# Streptomyces coelicolor SCO0315 Putative decarboxylase [DEGAVDAVIEAFAR2]

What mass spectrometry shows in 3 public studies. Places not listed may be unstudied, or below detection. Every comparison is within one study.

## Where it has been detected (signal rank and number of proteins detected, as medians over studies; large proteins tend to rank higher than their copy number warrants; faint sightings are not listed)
- cultured cells  #610 of 1900 (2 studies, 550 to 670)

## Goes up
- mycelium of Streptomyces coelicolor M1152 from batch fermentations; 65 h vs 33 h after inoculation (after vs before phosphate depletion): quantified only in M1152 65 h (n=3)
- Streptomyces coelicolor A3(2) scbA deletion strains grown on solid 79NG medium; atrA overexpression vs empty vector, both in scbA deletion strain, 27 h: 1.7x (n=3)